**Caenorhabditis elegans Transmembrane protein 120 homolog (CELE_M01G5.3) [O76687]**

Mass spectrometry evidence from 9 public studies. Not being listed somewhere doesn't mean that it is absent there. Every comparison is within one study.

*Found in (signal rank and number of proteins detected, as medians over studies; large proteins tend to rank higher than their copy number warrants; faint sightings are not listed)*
* young adult [no. 1400 of 5200 (2 studies, 1300 to 1600)]
* whole body [no. 1500 of 5100 (3 studies, 1100 to 2300)]
* whole organism [no. 2000 of 4100 (2 studies, 1800 to 2100)]

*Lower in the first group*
* whole L1 larvae of Caenorhabditis elegans (wild type N2) | UV-B (60 mJ/cm2, 6 h) vs mock treatment | 1.8× (n=5)
* whole L1 larvae of Caenorhabditis elegans lin-52(n771) mutants | UV-B (60 mJ/cm2, 6 h) vs mock treatment | 1.5× (n=5)
* soluble fraction of lysate from non-synchronized hsp-17 deletion Caenorhabditis elegans heated at 37 °C | added Hsp17 vs no added chaperone | 1.5× (n=4)
* soluble fraction of lysate from non-synchronized hsp-17 deletion Caenorhabditis elegans heated at 37 °C | added Sip1 vs no added chaperone | 2.3× (n=4)
* insoluble fraction of lysate from non-synchronized hsp-17 deletion Caenorhabditis elegans heated at 37 °C | added Sip1 vs no added chaperone | 1.7× (n=4)
* whole adult C. elegans worms | day 5 vs day 1 of adulthood, wild type | 1.6× (n=4)
* whole adult C. elegans worms | daf-2(e1370) vs wild type, both at day 15 of adulthood | 2× (n=4)